## Cd8b, T-cell surface glycoprotein CD8 beta chain in Mus musculus

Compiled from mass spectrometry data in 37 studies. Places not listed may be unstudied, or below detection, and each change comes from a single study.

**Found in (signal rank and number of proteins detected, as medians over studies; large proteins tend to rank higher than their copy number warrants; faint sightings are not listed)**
  thymus | no. 750 of 7800 (3 studies, 410 to 1100)
  CD8+ T cells | no. 910 of 6500 (14 studies, middle half 860 to 1400)
  naive CD8+ T cells | no. 1000 of 4700 (2 studies, 700 to 1300)
  T cells | no. 1300 of 6100 (3 studies, 690 to 1700)
  cytotoxic T cells | no. 1400 of 6600 (5 studies, 1300 to 1600)
  activated T cells | no. 850 of 2300 (1 study)
  activated splenocytes | no. 1300 of 5000 (1 study)
  spleen T cells | no. 1100 of 3300 (1 study)
  T-cell blasts | no. 1300 of 4100 (1 study)
  spleen | no. 3200 of 8200 (2 studies, 2900 to 3600)

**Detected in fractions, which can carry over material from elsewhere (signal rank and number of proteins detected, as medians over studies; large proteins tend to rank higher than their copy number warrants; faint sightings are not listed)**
  T-cell blasts, T-cell immunological synaptosomes | no. 72 of 3300 (1 study)
  T-cell blasts, exosomes | no. 130 of 3500 (1 study)
  cytotoxic T cells, extracellular vesicles | no. 110 of 1100 (2 studies, 100 to 110)

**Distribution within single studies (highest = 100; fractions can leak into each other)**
  thymus 100, spleen 8

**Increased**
  Myc knockout vs control [splenic follicular B cells from mice, sorted and activated in culture with anti-IgM and IL-4 for 24 h]: 3-fold (n=3)
  adenine-induced chronic kidney disease vs control diet, both vehicle-treated [tibial bone marrow of adult male C57BL/6JCrl mice]: 1.8-fold (n=5)
  4 weeks vs 1 week of age [spleen of C57BL/6J mice]: 1.7-fold (n=10)
  8 weeks vs 4 weeks of age [spleen of C57BL/6J mice]: 1.5-fold (n=10)
  hypoxia vs normoxia, wild type [murine T cells]: 2-fold (n=4)

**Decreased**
  Dot1l knockout vs wild type [mouse CD8 T cells activated and expanded in culture for 8 days]: 2.9-fold (n=4)
  SGC-0946 vs DMSO [mouse CD8 T cells activated and expanded in culture for 8 days]: 2.1-fold (n=4)
  CD3/CD28 stimulation for 48 h vs not stimulated, Foxk1 knockout [CD8+ T cells from wild-type mice]: 2.3-fold (n=4)

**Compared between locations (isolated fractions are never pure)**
  pDC vs cDC1 [Mus musculus]: quantified only in pDC (n=4)
  TIS vs parental cell lysate [Mus musculus T-cell blasts]: 5.4-fold higher (n=3)
  exosomes vs parental cell lysate [Mus musculus T-cell blasts]: 8-fold higher (n=3)
  TIS vs parental cell lysate [Mus musculus T-cell blasts]: 100-fold higher (n=3)
  exosomes vs parental cell lysate [Mus musculus T-cell blasts]: 35-fold higher (n=3)
  CD8+ vs CD4+ T-cell blast lysate [Mus musculus T-cell blasts]: 6.2-fold higher (n=3)
  thymus vs spleen [Mus musculus]: 11-fold higher (n=3)